Title: Coatomer subunit delta (Arcn1) in Rattus norvegicus

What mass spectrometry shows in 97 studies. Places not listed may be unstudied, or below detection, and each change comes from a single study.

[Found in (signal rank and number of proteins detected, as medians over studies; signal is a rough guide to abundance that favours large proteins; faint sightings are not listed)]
* prostate: no. 91 of 3900 (1 study)
* neurointermediate lobe of pituitary: no. 240 of 7400 (2 studies, 220 to 250)
* INS-1E cells: no. 250 of 6300 (2 studies, 140 to 370)
* oligodendrocyte precursor cells: no. 210 of 3400 (1 study)
* Sertoli cells: no. 260 of 4400 (1 study)
* submandibular gland: no. 280 of 4700 (1 study)
* spermatids: no. 300 of 4200 (1 study)
* spermatocytes: no. 310 of 4300 (1 study)
* atrial cardiomyocytes: no. 340 of 4400 (1 study)
* R28 cells: no. 360 of 4200 (1 study)
* primitive heart tube: no. 480 of 7100 (1 study)
* heart primordium: no. 480 of 7200 (1 study)
* thymus: no. 390 of 3800 (1 study)
* cardiac fibroblasts: no. 380 of 2800 (1 study)
* INS-1 832/13 cells: no. 410 of 3200 (1 study)
* cardiomyocyte-neuron co-culture: no. 370 of 2500 (1 study)
* cardiomyocytes: no. 500 of 3500 (4 studies, 390 to 1500)
* RCS cells: no. 500 of 3400 (1 study)
* PC12 cells: no. 520 of 3600 (3 studies, 290 to 650)
* left atrium: no. 660 of 5600 (1 study)
* astrocytes: no. 430 of 2200 (2 studies, 400 to 460)
* INS-1 cells: no. 660 of 5000 (1 study)
* bone marrow mesenchymal stromal cells: no. 820 of 7300 (1 study)
* right atrium: no. 750 of 5700 (1 study)
* bronchoalveolar lavage fluid: no. 360 of 1100 (1 study)
* cultured neuronal cells: no. 910 of 6300 (1 study)
* glomerulus: no. 900 of 6200 (1 study)
* NR8383 cells: no. 700 of 3700 (2 studies, 620 to 790)
* lung: no. 830 of 5100 (3 studies, 750 to 1000)
* cortical neurons: no. 670 of 3300 (2 studies, 330 to 1000)
* kidney tubules: no. 940 of 5900 (1 study)
* liver: no. 720 of 3300 (13 studies, middle half 580 to 850)
* C6 cells: no. 420 of 1100 (2 studies, 320 to 530)
* right ventricle: no. 950 of 5300 (1 study)
* left ventricle: no. 990 of 5400 (1 study)
* colon: no. 580 of 1800 (1 study)
* ependymal cells: no. 460 of 1100 (1 study)
* ovary: no. 680 of 2400 (1 study)
* spleen: no. 790 of 2600 (1 study)
* kidney: no. 1000 of 4000 (6 studies, 690 to 1200)
* periodontal ligament: no. 390 of 600 (1 study)
* heart ventricle: no. 740 of 2100 (1 study)
* frontal cortex: no. 1300 of 5800 (2 studies, 700 to 1800)
* testis: no. 960 of 3000 (4 studies, 840 to 1300)
* NR8383 macrophages: no. 670 of 1300 (1 study)
* biotube graft: no. 750 of 1600 (1 study)
* cerebellum molecular layer: no. 1400 of 5100 (1 study)
* hippocampus: no. 1300 of 4600 (8 studies, middle half 950 to 1600)
* heart: no. 1300 of 4300 (8 studies, middle half 940 to 1500)
* cochlea: no. 920 of 2000 (1 study)
* cerebellar white matter: no. 1500 of 4900 (1 study)
* heart left ventricle: no. 1300 of 3300 (4 studies, 800 to 1800)
* primary hepatocytes: no. 1000 of 2200 (1 study)
* trigeminal ganglion: no. 1600 of 4800 (1 study)
* medial prefrontal cortex: no. 1500 of 4500 (1 study)
* spinal cord: no. 1800 of 5500 (4 studies, 1300 to 2800)
* nucleus accumbens: no. 1900 of 5900 (2 studies, 1000 to 2800)
* lateral septum: no. 1600 of 3800 (1 study)
* brain: no. 1500 of 3200 (9 studies, middle half 1300 to 1600)
* skeletal muscle: no. 1300 of 2600 (2 studies, 1100 to 1500)
* medial amygdala: no. 1800 of 4500 (1 study)
* visual cortex: no. 1200 of 1900 (1 study)
* neocortex: no. 1700 of 3300 (1 study)
* cerebral cortex: no. 2100 of 3900 (1 study)

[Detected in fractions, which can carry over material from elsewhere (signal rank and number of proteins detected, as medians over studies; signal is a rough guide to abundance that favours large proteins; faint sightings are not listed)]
* INS-1E cells, membranes: no. 180 of 9300 (1 study)
* L6 myoblasts, membranes: no. 460 of 6200 (1 study)
* PC12 cells, culture medium: no. 330 of 1900 (1 study)
* cultured neuronal cells, culture medium: no. 580 of 2900 (1 study)
* INS-1E cells, nucleus: no. 1200 of 9300 (1 study)
* right ventricle, mitochondria: no. 610 of 2500 (1 study)
* INS-1E cells, cytoplasm: no. 1100 of 6800 (1 study)
* frontal cortex, synaptosomes: no. 1200 of 6700 (1 study)
* liver, microsomes: no. 1400 of 5400 (1 study)

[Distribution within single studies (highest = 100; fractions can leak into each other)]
* liver 100, lung 89, testis 89, kidney 89, down to heart 32
* fractions of INS-1E cells: membranes 100, whole 44, nucleus 16, cytoplasm 15

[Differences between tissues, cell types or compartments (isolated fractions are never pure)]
* brain vs liver [Rattus norvegicus]: 1.6× lower (n=3)
* cytoplasm vs total lysate [Rattus norvegicus INS-1E cells]: 3.9× lower (n=3)
* membrane fraction vs total lysate [Rattus norvegicus INS-1E cells]: 1.8× higher (n=3)
* nucleus vs total lysate [Rattus norvegicus INS-1E cells]: 2.9× lower (n=3)
* left atrium vs left ventricle [heart tissue of rats]: 1.5× higher (n=3)
* liver vs brain [Rattus norvegicus]: 2.1× higher (n=8, technical repeats)
* skeletal muscle vs liver, both fresh frozen [Rattus norvegicus]: 2.7× lower (n=4)
* leg muscle vs kidney [Rattus norvegicus]: 1.7× lower (n=4)
* testis vs liver, both fresh frozen [Rattus norvegicus]: 1.6× lower (n=4)